cbc, Protein CLP1 homolog in Drosophila melanogaster

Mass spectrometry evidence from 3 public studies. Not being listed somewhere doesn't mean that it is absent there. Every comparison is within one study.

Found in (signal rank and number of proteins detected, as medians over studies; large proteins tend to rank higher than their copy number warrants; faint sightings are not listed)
• prepupa; rank 2300 of 6900 (1 study)
• larva; rank 2200 of 5000 (1 study)
• preblastoderm embryo extract; rank 1600 of 2500 (1 study)
• S2R+ cells; rank 2700 of 4200 (1 study)

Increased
• Drosophila S2R+ cells; Fl(2)d knockdown vs lacZ control knockdown: 1.6x (n=4)